Proteins in the membrane-depleted homogenate of human fetal ventricular cardiomyocytes [1-361 of 2169]

Cardiomyocytes were isolated from human fetal ventricles and coated in suspension with cationic silica beads that bind the plasma membrane. The bead-bound membranes were pelleted at low speed, and the remaining homogenate was kept as the membrane-depleted fraction. This fraction was analysed by multidimensional shotgun proteomics as the comparison for the membrane-enriched material.

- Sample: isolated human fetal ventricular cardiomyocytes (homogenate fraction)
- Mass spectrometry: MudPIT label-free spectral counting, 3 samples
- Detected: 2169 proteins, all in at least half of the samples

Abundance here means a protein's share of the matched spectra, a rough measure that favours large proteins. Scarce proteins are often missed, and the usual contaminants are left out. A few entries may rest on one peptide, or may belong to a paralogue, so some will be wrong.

symbol	share (%)
MYH7	3.9
TTN	2.6
ACTA1	2.5
ACTA2	2.4
MYH6	2.1
GAPDH	1.6
ACTG1	1.5
ACTB	1.5
HSPD1	1.4
EEF1A2	1.1
EEF1A1	1.1
ATP5F1B	1
AHNAK	0.92
TUBA1B	0.87
TUBA1A	0.85
LDHB	0.81
ACTN2	0.76
VIM	0.74
ENO1	0.71
PKM	0.62
MYBPC3	0.62
ACO2	0.6
TUBA8	0.59
ALDOA	0.57
MB	0.55
TUBB	0.55
LDHA	0.53
ATP5F1A	0.51
ENO3	0.5
SPTAN1	0.49
MYH3	0.48
H2BC14	0.47
H2BC5	0.47
MYL3	0.47
FABP3	0.45
ACAT1	0.45
TUBB4B	0.45
ENO2	0.39
MDH2	0.38
HSPB1	0.37
ACTBL2	0.37
PFKP	0.37
TUBB2A	0.37
TUBB4A	0.37
PGK1	0.36
MYL2	0.36
HSPA5	0.36
SPTBN1	0.35
FLNC	0.33
GPI	0.33
PYGB	0.32
FH	0.32
H4C1	0.32
HADHA	0.32
HSPA1A	0.32
SLC25A4	0.31
CS	0.31
MYH9	0.31
CKMT2	0.3
DLD	0.3
FLNA	0.29
MDH1	0.29
HNRNPK	0.28
MYL4	0.28
ACTN4	0.28
DES	0.28
HSPA8	0.27
HSP90AB1	0.27
ACTN1	0.27
HSP90AA1	0.27
TUBB3	0.26
CKM	0.25
ALDOC	0.25
OXCT1	0.25
DYNC1H1	0.24
GOT2	0.24
PLEC	0.24
CLTC	0.23
MYOM1	0.21
CALR	0.21
ATP2A2	0.21
TPI1	0.21
SLC25A5	0.2
VCL	0.2
PFKM	0.2
TPM1	0.2
H2AC20	0.2
SLC25A6	0.2
HSP90B1	0.2
HADHB	0.2
GOT1	0.19
ANXA6	0.19
ETFA	0.19
HNRNPA2B1	0.18
UQCRC2	0.18
LDB3	0.18
H2AC4	0.17
GSN	0.17
CASQ2	0.17
CRYAB	0.17
PPIA	0.17
TLN1	0.17
CFL1	0.17
TNNT2	0.16
EEF2	0.16
H3C1	0.16
HSPA1L	0.16
TGM2	0.15
SMYD1	0.15
TUBB6	0.15
XIRP1	0.15
SDHA	0.15
HSPA9	0.15
AGL	0.15
SERPINH1	0.15
PRKDC	0.14
MYH10	0.14
IDH2	0.14
NES	0.14
MYH11	0.14
FLNB	0.13
PYGM	0.13
H3C15	0.13
PDIA3	0.13
OGDH	0.13
UGP2	0.13
HADH	0.12
LGALS1	0.12
H2BC1	0.12
SOD2	0.12
HNRNPM	0.12
PHB1	0.12
HNRNPA1	0.12
XRCC5	0.12
UQCRC1	0.12
GDI2	0.12
DECR1	0.12
ANK3	0.12
PDHB	0.11
CFL2	0.11
VCP	0.11
MACROH2A1	0.11
H1-4	0.11
HNRNPU	0.11
SLC25A3	0.11
ACOT1	0.11
ACOT2	0.11
EIF5A	0.11
ANK2	0.1
SRL	0.1
TNNC1	0.1
H1-5	0.1
ESD	0.1
CPT1B	0.1
P4HB	0.1
GDI1	0.1
CAVIN1	0.099
H1-2	0.099
UBA1	0.099
CCT6A	0.098
UNC45B	0.098
DHX9	0.098
CSRP3	0.097
FHL2	0.097
MSN	0.097
NNT	0.097
HRC	0.096
HSPE1	0.096
SORBS2	0.095
ANXA5	0.094
MYOZ2	0.094
DPYSL2	0.094
ACADVL	0.092
HK1	0.091
LGALS3	0.089
ANXA2	0.089
NDUFS1	0.089
PYGL	0.088
VDAC1	0.088
CKB	0.087
NDUFA9	0.087
TLN2	0.086
GANAB	0.086
MYL6	0.086
ATP1A3	0.085
YWHAE	0.085
CANX	0.085
ALDH2	0.083
LRPPRC	0.083
MYO1C	0.082
MAP1B	0.082
DDX39B	0.082
MYL7	0.081
PDHA1	0.08
TRIM28	0.08
CCT7	0.08
CTNNB1	0.079
PRDX2	0.079
HNRNPC	0.077
YWHAZ	0.077
HUWE1	0.077
CTNNA3	0.076
LMNB1	0.075
CCT5	0.075
H1-3	0.075
MAP4	0.075
MYH7B	0.074
HSPA6	0.074
XRCC6	0.074
H1-1	0.074
DMD	0.074
ACAA2	0.074
CCT3	0.074
ATP5PD	0.073
H3-3A	0.072
OBSCN	0.072
CCT2	0.072
TUFM	0.071
EEF1G	0.071
ALDH4A1	0.071
TNS1	0.071
PRDX5	0.071
IDH3A	0.07
ATP1A1	0.069
H2AZ1	0.068
EZR	0.068
PRDX3	0.068
NEBL	0.067
PPP2R1A	0.067
PRPH	0.067
PDLIM1	0.067
TAGLN2	0.067
ZYX	0.067
KHSRP	0.067
NIPSNAP2	0.066
RPN1	0.066
TUBB8	0.066
FABP5	0.066
FSCN1	0.066
WDR1	0.064
SOD1	0.064
PFN1	0.064
GSTP1	0.064
IDH3B	0.064
ATP5F1C	0.064
DDB1	0.063
RYR2	0.063
SUCLG1	0.063
YWHAB	0.062
KPNB1	0.062
PGAM1	0.062
VDAC2	0.062
GATD3	0.062
HSPA2	0.061
LMNA	0.061
FERMT2	0.061
RPL4	0.061
SLC25A12	0.061
PDK1	0.06
TCP1	0.06
AIFM1	0.059
AKAP12	0.059
DSTN	0.059
HNRNPA3	0.059
SPTB	0.059
RNH1	0.059
CCT8	0.059
PEBP1	0.058
IMMT	0.058
EIF4A1	0.058
SNRNP200	0.058
PRDX6	0.058
HSD17B10	0.058
HNRNPL	0.058
RTN4	0.057
MATR3	0.057
TMPO	0.057
MLIP	0.057
IVD	0.056
PDIA6	0.056
PTBP1	0.055
ACADM	0.055
COPA	0.055
PFKL	0.055
COX4I1	0.054
CYB5R3	0.054
CTNNA1	0.054
RDX	0.053
HDGF	0.053
ETFB	0.053
PRDX1	0.053
ECHS1	0.053
YWHAG	0.053
FUBP1	0.053
ALDH6A1	0.052
PRPF8	0.052
FABP4	0.052
NDUFV1	0.052
TJP1	0.051
PSMD2	0.051
HNRNPH1	0.051
ALDH7A1	0.051
BAG3	0.051
HNRNPD	0.051
NPM1	0.051
IARS2	0.05
WARS1	0.05
DLAT	0.05
TOP2B	0.05
MT-CO2	0.05
MACROH2A2	0.049
CALU	0.049
CLGN	0.049
SYNPO2L	0.049
PSMD1	0.049
VDAC3	0.049
MTCH2	0.049
HSDL2	0.049
ATP5PB	0.049
EHD2	0.049
CAST	0.049
HINT1	0.049
MYL1	0.048
ADSS1	0.048
NIBAN1	0.048
PGAM2	0.048
MGST3	0.048
HIBADH	0.048
EIF4A2	0.048
GLUD1	0.048
HYOU1	0.048
PCBP1	0.048
CAT	0.047
EHD4	0.047
CTNND1	0.047
MYH14	0.047
MIF	0.047
DCXR	0.046
PDIA4	0.046
ANXA1	0.046
PGD	0.046
NASP	0.046
SLC25A11	0.046
TPP2	0.045
AK1	0.045
IPO5	0.045
PDLIM5	0.045
NCL	0.045
SLC8A1	0.045
MCCC2	0.045
DDX1	0.044
RPLP0	0.044
AKR1B1	0.044
PLS3	0.044
JUP	0.044
PGK2	0.043
PPIF	0.043
PGM1	0.043
PCCA	0.043
UQCRFS1	0.042
H2AC21	0.042

Sarcomeric proteins lead the list, including beta- and alpha-myosin heavy chains (MYH7, MYH6), titin, cardiac myosin-binding protein C, alpha-actinin-2 and the ventricular myosin light chains, together with mitochondrial energy enzymes such as ATP synthase subunits, aconitase and malate dehydrogenase. Embryonic myosin MYH3 fits the fetal stage, although some of its spectra may come from peptides shared with the cardiac myosins. Vimentin points to some non-muscle cells, such as fibroblasts, in the preparation, and spectral counting favours very large proteins such as titin.